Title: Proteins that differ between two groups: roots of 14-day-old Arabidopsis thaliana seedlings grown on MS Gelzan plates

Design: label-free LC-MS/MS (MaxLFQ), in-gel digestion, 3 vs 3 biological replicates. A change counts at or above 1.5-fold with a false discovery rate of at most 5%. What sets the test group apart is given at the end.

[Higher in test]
CYP82C4 (Xanthotoxin 5-hydroxylase CYP82C4) [Q9SZ46]: 7.5×, 3/3 agree; BCAT4 (Methionine aminotransferase BCAT4) [Q9LE06]: 3×, 3/3 agree; GSTU25 (Glutathione S-transferase U25) [Q9SHH7]: 2.8×, 3/3 agree; NFS2 (Cysteine desulfurase 1, chloroplastic) [Q93WX6]: 2.8×, 3/3 agree; PER71 (Peroxidase 71) [Q43387]: 2.8×, 3/3 agree; MAM3 (Methylthioalkylmalate synthase 3, chloroplastic) [Q9FN52]: 2.8×, 3/3 agree; At1g08050 (T6D22.13) [AT1G08050]: 2.7×, 3/3 agree; MIT2 (mitochondrial iron transporter 2) [AT1G07030.1]: 2.7×, 3/3 agree; AER (NADPH-dependent oxidoreductase 2-alkenal reductase) [Q39172]: 2.6×, 3/3 agree; RANBP1A (Ran-binding protein 1 homolog a) [Q9LMK7]: 2.6×, 3/3 agree; At4g32605 (AT4G32605 protein) [AT4G32605]: 2.5×, 3/3 agree; F3H (Naringenin,2-oxoglutarate 3-dioxygenase) [Q9S818]: 2.4×, 3/3 agree; UGT74F2 (UDP-glycosyltransferase 74F2) [O22822]: 2.4×, 3/3 agree; SOT12 (Cytosolic sulfotransferase 12) [P52839]: 2.4×, 3/3 agree; At1g60730 (Probable aldo-keto reductase 5) [Q9ASZ9]: 2.3×, 3/3 agree; IAP1 (IAN9-ASSOCIATED PROTEIN1) [AT1G18660]: 2.2×, 3/3 agree; F6'H1 (Feruloyl CoA ortho-hydroxylase 1) [Q9LHN8]: 2.2×, 3/3 agree; PAL2 (Phenylalanine ammonia-lyase 2) [P45724]: 2.2×, 3/3 agree; SBP2 (Selenium-binding protein 2) [Q93WN0]: 2.1×, 3/3 agree; AtTPR1 (tetratricopeptide repeat 1) [AT4G30480.2]: 2.1×, 3/3 agree; GLT1 (Glutamate synthase 1 [NADH], chloroplastic) [Q9LV03]: 2.1×, 3/3 agree; UGT89C1 (Flavonol 7-O-rhamnosyltransferase) [Q9LNE6]: 2.1×, 3/3 agree; RANBP1B (Ran-binding protein 1 homolog b) [Q8RWG8]: 2×, 3/3 agree; At1g55450 (S-adenosyl-L-methionine-dependent methyltransferases superfamily protein) [AT1G55450]: 2×, 3/3 agree; GAPCP2 (Glyceraldehyde-3-phosphate dehydrogenase GAPCP2, chloroplastic) [Q5E924]: 2×, 3/3 agree.
At1g20970 (Calponin-like domain protein) [AT1G20970]: 2×, 3/3 agree; SPP1 (Probable sucrose-phosphatase 1) [Q9C8J4]: 1.9×, 3/3 agree; PGDH2 (D-3-phosphoglycerate dehydrogenase 2, chloroplastic) [O04130]: 1.9×, 3/3 agree; GER2 (Putative GDP-L-fucose synthase 2) [Q9LMU0]: 1.9×, 3/3 agree; UGT73B4 (UDP-glycosyltransferase 73B4) [Q7Y232]: 1.9×, 3/3 agree; At1g21440 (At1g21440) [AT1G21440]: 1.9×, 3/3 agree; UGT72E1 (UDP-glycosyltransferase 72E1) [Q94A84]: 1.9×, 3/3 agree; RH7 (DEAD-box ATP-dependent RNA helicase 7) [Q39189]: 1.9×, 3/3 agree; MAM1 (Methylthioalkylmalate synthase 1, chloroplastic) [Q9FG67]: 1.9×, 3/3 agree; SOT17 (Cytosolic sulfotransferase 17) [Q9FZ80]: 1.8×, 3/3 agree; SSU2 (3-isopropylmalate dehydratase small subunit 2) [Q9ZW84]: 1.8×, 3/3 agree; FKFBP (6-phosphofructo-2-kinase/fructose-2,6-bisphosphatase) [Q9MB58]: 1.8×, 3/3 agree; FTSH10 (ATP-dependent zinc metalloprotease FTSH 10, mitochondrial) [Q8VZI8]: 1.7×, 3/3 agree; HOP1 (Hsp70-Hsp90 organizing protein 1) [Q9LNB6]: 1.7×, 3/3 agree; CYP83A1 (Cytochrome P450 83A1) [P48421]: 1.7×, 3/3 agree; At2g18110 (Elongation factor 1-delta 2) [Q9SI20]: 1.7×, 3/3 agree; QUA2 (Probable pectin methyltransferase QUA2) [Q9C9Q8]: 1.7×, 2/2 agree; KDSA2 (2-dehydro-3-deoxyphosphooctonate aldolase 2) [Q6NQL4]: 1.7×, 3/3 agree; PFP-ALPHA1 (Pyrophosphate--fructose 6-phosphate 1-phosphotransferase subunit alpha 1) [Q9SYP2]: 1.7×, 3/3 agree; ABCI21 (ABC transporter I family member 21) [Q9XF19]: 1.7×, 3/3 agree; At1g06550 (3-hydroxyisobutyryl-CoA hydrolase-like protein 5) [Q9SHJ8]: 1.7×, 3/3 agree; At4g13180 (Uncharacterized protein) [AT4G13180]: 1.7×, 3/3 agree; IPMS1 (2-isopropylmalate synthase 1, chloroplastic) [Q9LPR4]: 1.7×, 3/3 agree; NADP-ME4 (NADP-dependent malic enzyme 4, chloroplastic) [Q9CA83]: 1.7×, 3/3 agree; PFP-BETA1 (Pyrophosphate--fructose 6-phosphate 1-phosphotransferase subunit beta 1) [Q8W4M5]: 1.7×, 3/3 agree.
LACS2 (Long chain acyl-CoA synthetase 2) [Q9XIA9]: 1.6×, 3/3 agree; FREE1 (Protein FREE1) [Q9ASS2]: 1.6×, 3/3 agree; At1g06640 (1-aminocyclopropane-1-carboxylate oxidase homolog 2) [Q9C5K7]: 1.6×, 3/3 agree; At5g14790 (TOG domain-containing protein) [AT5G14790]: 1.6×, 3/3 agree; ALAAT1 (Alanine aminotransferase 1, mitochondrial) [F4I7I0]: 1.6×, 3/3 agree; KOR (Endoglucanase 25) [Q38890]: 1.6×, 3/3 agree; PDIL1-3 (Protein disulfide isomerase-like 1-3) [Q8VX13]: 1.6×, 3/3 agree; At1g06900 (Nardilysin-like) [F4HNU6]: 1.6×, 3/3 agree; At1g14710 ((thale cress) hypothetical protein) [AT1G14710]: 1.5×, 3/3 agree; At1g66680 (AR401) [AT1G66680]: 1.5×, 3/3 agree; LIG1 (DNA ligase 1) [Q42572]: 1.5×, 3/3 agree; TIC110 (Protein TIC110, chloroplastic) [Q8LPR9]: 1.5×, 3/3 agree; ASP2 (Aspartate aminotransferase, cytoplasmic isozyme 1) [P46645]: 1.5×, 3/3 agree; BIO2 (Biotin synthase, mitochondrial) [P54967]: 1.5×, 3/3 agree.

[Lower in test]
PHOT1 (Phototropin-1) [O48963]: 7.7×, 3/3 agree; PRMT6 (Probable protein arginine N-methyltransferase 6) [Q08A71]: 6.1×, 2/2 agree; LACS3 (Long chain acyl-CoA synthetase 3) [Q9C7W4]: 6×, 2/2 agree; XTH24 (Xyloglucan endotransglucosylase/hydrolase protein 24) [P24806]: 4.4×, 3/3 agree; MLP328 (MLP-like protein 328) [Q9ZVF3]: 4×, 3/3 agree; PME24 (Putative pectinesterase/pectinesterase inhibitor 24) [Q9SG77]: 4×, 3/3 agree; DGR1 (Protein DUF642 L-GALACTONO-1,4-LACTONE-RESPONSIVE GENE 1) [Q9SSB7]: 3.9×, 3/3 agree; MLP34 (MLP-like protein 34) [Q9SSK7]: 3.6×, 3/3 agree; At4g24340 (At4g24340) [AT4G24340]: 3.6×, 2/2 agree; ROSY1 (MD-2-related lipid-recognition protein ROSY1) [Q9AST8]: 3.5×, 3/3 agree; NSP1 (Thiohydroximate-O-sulfate sulfur/sulfate-lyase (nitrile-forming) NSP1) [Q9SDM9]: 3.3×, 3/3 agree; At1g77520 (At1g77520) [AT1G77520]: 3.2×, 3/3 agree; KTI1 (Kunitz trypsin inhibitor 1) [Q39091]: 3.2×, 2/2 agree; DGR2 (Protein DUF642 L-GALACTONO-1,4-LACTONE-RESPONSIVE GENE 2) [Q94F20]: 3.1×, 3/3 agree; At1g66180 (Peptidase A1 domain-containing protein) [AT1G66180]: 3×, 3/3 agree; At1g21065 (Uncharacterized protein At1g21065) [AT1G21065]: 2.9×, 2/2 agree.
PRP3 (Proline-rich protein 3) [Q9LZJ7]: 2.9×, 3/3 agree; TPS30 (Terpenoid synthase 30) [Q9LH31]: 2.8×, 2/2 agree; JAL22 (Jacalin-related lectin 22) [O80950]: 2.7×, 3/3 agree; At3g03330 (AT3g03330/T21P5_25) [AT3G03330]: 2.6×, 3/3 agree; VSP1 (Vegetative storage protein 1) [O49195]: 2.6×, 2/2 agree; PAP7 (Purple acid phosphatase 7) [Q8S341]: 2.6×, 3/3 agree; EXL4 (Protein EXORDIUM-like 4) [Q9FY71]: 2.6×, 3/3 agree; SEOA (Protein SIEVE ELEMENT OCCLUSION A) [Q93XX2]: 2.5×, 3/3 agree; FLR1 (Leucine-rich repeat protein FLOR 1) [Q9LH52]: 2.5×, 3/3 agree; NPF8.1 (Protein NRT1/ PTR FAMILY 8.1) [Q9M390]: 2.5×, 3/3 agree; TPS25 (Terpenoid synthase 25) [Q9LIA1]: 2.5×, 3/3 agree; FMOGS-OX4 (Flavin-containing monooxygenase FMO GS-OX4) [Q93Y23]: 2.4×, 3/3 agree; JAL35 (Jacalin-related lectin 35) [O04309]: 2.4×, 3/3 agree; PME17 (Probable pectinesterase/pectinesterase inhibitor 17) [O22149]: 2.4×, 3/3 agree; At3g25290 (Cytochrome b561 and DOMON domain-containing protein At3g25290) [Q9LSE7]: 2.4×, 3/3 agree; PER56 (Peroxidase 56) [Q9LXG3]: 2.4×, 3/3 agree.
ANN3 (Annexin D3) [Q9SE45]: 2.4×, 3/3 agree; TBL38 (TRICHOME BIREFRINGENCE-LIKE 38) [AT1G29050.1]: 2.4×, 3/3 agree; At2g43590 (Endochitinase At2g43590) [O24658]: 2.3×, 3/3 agree; SEOB (Protein SIEVE ELEMENT OCCLUSION B) [Q9SS87]: 2.3×, 3/3 agree; ANNAT7 (Annexin D7) [Q9LX07]: 2.3×, 3/3 agree; GULLO3 (L-gulonolactone oxidase 3) [Q9LYD8]: 2.2×, 3/3 agree; LAC3 (Laccase-3) [Q56YT0]: 2.2×, 3/3 agree; PER23 (Peroxidase 23) [O80912]: 2.2×, 3/3 agree; XTH4 (Xyloglucan endotransglucosylase/hydrolase protein 4) [Q39099]: 2.2×, 3/3 agree; CYP84A1 (Cytochrome P450 84A1) [Q42600]: 2.2×, 3/3 agree; At5g10770 (Aspartyl protease family protein At5g10770) [Q8S9J6]: 2.2×, 3/3 agree; At5g57700 (Sialidase domain-containing protein) [AT5G57700]: 2.2×, 3/3 agree; TPS-CIN (terpene synthase-like sequence-1,8-cineole) [AT3G25820]: 2.2×, 3/3 agree; PIP1-3 (Aquaporin PIP1-3) [Q08733]: 2.2×, 3/3 agree; At4g25900 (glucose-6-phosphate 1-epimerase) [AT4G25900]: 2.1×, 3/3 agree; ASD1 (Alpha-L-arabinofuranosidase 1) [Q9SG80]: 2.1×, 3/3 agree.
At3g08030 (Uncharacterized protein At3g08030) [AT3G08030]: 2.1×, 3/3 agree; At5g01750 (Protein LURP-one-related 15) [Q9LZX1]: 2.1×, 3/3 agree; PME2 (Pectinesterase 2) [Q42534]: 2.1×, 3/3 agree; HNL (Alpha-hydroxynitrile lyase) [Q9LFT6]: 2.1×, 3/3 agree; CYP71A19 (Cytochrome P450 71A19) [Q9T0K0]: 2.1×, 3/3 agree; XTH19 (Xyloglucan endotransglucosylase/hydrolase protein 19) [Q9M0D1]: 2.1×, 3/3 agree; BAHD1 (BAHD acyltransferase At5g47980) [Q9FI40]: 2.1×, 3/3 agree; At4g02360 (T14P8.17) [AT4G02360]: 2×, 3/3 agree; PER32 (Peroxidase 32) [Q9LHB9]: 2×, 3/3 agree; PEX11C (Peroxisomal membrane protein 11C) [Q9LQ73]: 2×, 2/2 agree; At1g63010 (SPX domain-containing membrane protein At1g63010) [Q2V4F9]: 2×, 3/3 agree; ABCC4 (ABC transporter C family member 4) [Q7DM58]: 2×, 3/3 agree; OSCA3.1 (Hyperosmolality-gated Ca2+ permeable channel 3.1) [Q9C8G5]: 2×, 3/3 agree; EXL2 (Protein EXORDIUM-like 2) [Q9FE06]: 2×, 3/3 agree; PME16 (Probable pectinesterase/pectinesterase inhibitor 16) [Q9SKX2]: 2×, 2/2 agree; TRAPPC2 [AT1G80500]: 2×, 3/3 agree.
At1g30730 (Berberine bridge enzyme-like 11) [Q9SA88]: 2×, 3/3 agree; PIP1.4 (Probable aquaporin PIP1-4) [Q39196]: 1.9×, 3/3 agree; At5g19110 (Eukaryotic aspartyl protease family protein) [AT5G19110]: 1.9×, 3/3 agree; ELI5 (Phenylacetaldehyde synthase) [Q8RY79]: 1.9×, 3/3 agree; ABCC14 (ABC transporter C family member 14) [Q9LZJ5]: 1.9×, 3/3 agree; ADH1 (Alcohol dehydrogenase class-P) [P06525]: 1.9×, 3/3 agree; BGLU16 (Beta-glucosidase 16) [Q9M1D0]: 1.9×, 3/3 agree; TIP1-2 (Aquaporin TIP1-2) [Q41963]: 1.9×, 3/3 agree; ML3 (MD-2-related lipid-recognition protein 3) [Q9FF98]: 1.9×, 3/3 agree; NSP4 (Thiohydroximate-O-sulfate sulfur/sulfate-lyase (nitrile-forming) NSP4) [O04316]: 1.9×, 3/3 agree; AMT1-3 (Ammonium transporter 1 member 3) [Q9SQH9]: 1.9×, 3/3 agree; ANN4 (Annexin D4) [Q9ZVJ6]: 1.9×, 3/3 agree; ZFWD2 (Zinc finger CCCH domain-containing protein 63) [Q9FNZ1]: 1.9×, 3/3 agree; VHA-E3 (V-type proton ATPase subunit E3) [P0CAN7]: 1.9×, 3/3 agree; CYP708A2 (Cytochrome P450 708A2) [Q8L7D5]: 1.9×, 3/3 agree; PME1 (pectin methylesterase inhibitor 1) [AT4G12390]: 1.9×, 3/3 agree.
TLL1 (ARABIDOPSIS THALIANA TRIACYLGLYCEROL LIPASE-LIKE 1, triacylglycerol lipase-like 1) [AT1G45201.1]: 1.8×, 3/3 agree; FHA2 (FHA domain-containing protein FHA2) [Q9SFV2]: 1.8×, 3/3 agree; RDL5 (Probable cysteine protease RDL5) [Q9SUS9]: 1.8×, 3/3 agree; PIP2-3 (Aquaporin PIP2-3) [P30302]: 1.8×, 3/3 agree; CLC-C (Chloride channel protein CLC-c) [Q96282]: 1.8×, 3/3 agree; ATS3A (Embryo-specific protein ATS3A) [Q681K2]: 1.8×, 3/3 agree; At4g23670 (Bet v I/Major latex protein domain-containing protein) [AT4G23670]: 1.8×, 3/3 agree; PATL3 (Patellin-3) [Q56Z59]: 1.8×, 3/3 agree; ACA8 (Calcium-transporting ATPase 8, plasma membrane-type) [Q9LF79]: 1.8×, 3/3 agree; At4g29700 (Uncharacterized protein) [AT4G29700]: 1.8×, 3/3 agree; PIP2-4 (Probable aquaporin PIP2-4) [Q9FF53]: 1.8×, 3/3 agree; ZIP2 (Zinc transporter 2) [Q9LTH9]: 1.8×, 3/3 agree; PIP2-7 (Aquaporin PIP2-7) [P93004]: 1.8×, 3/3 agree; At2g28790 (Pathogenesis-related thaumatin superfamily protein) [AT2G28790]: 1.8×, 3/3 agree; SAP1 (secreted aspartic protease 1) [AT1G03230.1]: 1.7×, 3/3 agree; PIP2-1 (Aquaporin PIP2-1) [P43286]: 1.7×, 3/3 agree.
SKS6 (SKU5-similar 6, SKU5 SIMILAR 6) [AT1G41830]: 1.7×, 3/3 agree; APY3 (Probable apyrase 3) [Q9XI62]: 1.7×, 3/3 agree; VRN1 (B3 domain-containing transcription factor VRN1) [Q8L3W1]: 1.7×, 3/3 agree; At4g02290 (Endoglucanase 17) [O81416]: 1.7×, 3/3 agree; POLA (DNA polymerase alpha catalytic subunit) [Q9FHA3]: 1.7×, 3/3 agree; CYP82F1 (cytochrome P450, family 82, subfamily F, polypeptide 1) [AT2G25160.1]: 1.7×, 3/3 agree; At1g58270 (Expressed protein) [AT1G58270]: 1.7×, 3/3 agree; CWINV1 (Beta-fructofuranosidase, insoluble isoenzyme CWINV1) [Q43866]: 1.6×, 3/3 agree; LAMP1 (Probable glutamate carboxypeptidase LAMP1) [Q7Y228]: 1.6×, 3/3 agree; At1g22440 (Alcohol dehydrogenase-like 2) [Q9SK87]: 1.6×, 3/3 agree; XTH18 (Probable xyloglucan endotransglucosylase/hydrolase protein 18) [Q9M0D2]: 1.6×, 3/3 agree; RPN3B (26S proteasome non-ATPase regulatory subunit 3 homolog B) [Q9LQR8]: 1.6×, 3/3 agree; At5g13980 (Probable alpha-mannosidase At5g13980) [Q8LPJ3]: 1.6×, 3/3 agree; PLDDELTA (Phospholipase D delta) [Q9C5Y0]: 1.6×, 3/3 agree; NPU (NO PRIMEXINE AND PLASMA MEMBRANE UNDULATION) [AT3G51610.1]: 1.6×, 3/3 agree; DHDPS1 (4-hydroxy-tetrahydrodipicolinate synthase 1, chloroplastic) [Q9LZX6]: 1.6×, 3/3 agree.
PER22 (Peroxidase 22) [P24102]: 1.6×, 3/3 agree; GPX5 (Probable glutathione peroxidase 5) [Q9LYB4]: 1.6×, 3/3 agree; LACS8 (Long chain acyl-CoA synthetase 8) [Q9SJD4]: 1.6×, 3/3 agree; At5g09390 (OCRE domain-containing protein) [AT5G09390]: 1.6×, 3/3 agree; PUR7 (Phosphoribosylaminoimidazole-succinocarboxamide synthase, chloroplastic) [P38025]: 1.6×, 3/3 agree; XYL1 (Alpha-xylosidase 1) [Q9S7Y7]: 1.6×, 3/3 agree; GAD1 (Glutamate decarboxylase 1) [Q42521]: 1.6×, 3/3 agree; PLDALPHA1 (Phospholipase D alpha 1) [Q38882]: 1.6×, 3/3 agree; NMT2 (Phosphoethanolamine N-methyltransferase 2) [Q944H0]: 1.6×, 3/3 agree; BGAL6 (Beta-galactosidase 6) [Q9FFN4]: 1.6×, 3/3 agree; ABCG36 (ABC transporter G family member 36) [Q9XIE2]: 1.6×, 3/3 agree; ABCG34 (ABC transporter G family member 34) [Q7PC87]: 1.6×, 3/3 agree; AOC3 (Allene oxide cyclase 3, chloroplastic) [Q9LS01]: 1.5×, 3/3 agree; AGP31 (Non-classical arabinogalactan protein 31) [Q9FZA2]: 1.5×, 3/3 agree; At3g26720 (Alpha-mannosidase At3g26720) [P94078]: 1.5×, 3/3 agree; AtNPC1-2 (Niemann-Pick disease type C1-2) [AT4G38350.1]: 1.5×, 3/3 agree.
NPF8.3 (Protein NRT1/ PTR FAMILY 8.3) [P46032]: 1.5×, 3/3 agree.

The two groups: proUBQ10::sfGFP-MfnG (OMY-producing) vs wild type. Transgenic Arabidopsis thaliana plants express a GFP-tagged bacterial O-methyltransferase, MfnG, from the ubiquitin-10 promoter. The enzyme converts tyrosine into the non-canonical amino acid O-methyl-L-tyrosine (OMY). These plants have shorter primary roots, lower lateral root density and impaired gravitropism. Roots of 14-day-old seedlings from this line and from wild-type Col-0 grown on MS plates were compared by label-free proteomics, in part to test whether OMY is misincorporated into plant proteins.

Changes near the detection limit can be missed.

Among the increases are enzymes of the coumarin pathway linked to iron uptake (CYP82C4, F6'H1, with PAL2) and of methionine chain elongation for aliphatic glucosinolates (BCAT4, MAM3, SSU2). Decreases include MLP-like proteins, VSP1, jacalin lectins and the root terpene synthases TPS25 and TPS30. Only one transgenic line was compared with wild type, and some changes may reflect the line's altered root growth, not OMY directly.